Phosphatidylinositol transfer protein alpha isoform (PITPNA) in Equus caballus [A0A9L0R7J4]

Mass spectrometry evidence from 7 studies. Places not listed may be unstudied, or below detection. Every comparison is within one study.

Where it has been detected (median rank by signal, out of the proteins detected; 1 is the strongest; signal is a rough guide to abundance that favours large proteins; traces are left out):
yolk sac fluid: #210 of 660 (1 study)
right atrium: #920 of 4800 (1 study)
right ventricle: #950 of 4600 (1 study)
myofibroblasts: #920 of 3200 (1 study)
left ventricle: #1100 of 4500 (1 study)
left atrium: #940 of 3100 (3 studies, 790 to 1900)
endometrium: #1000 of 2000 (1 study)
superficial digital flexor tendon: #3000 of 4600 (1 study)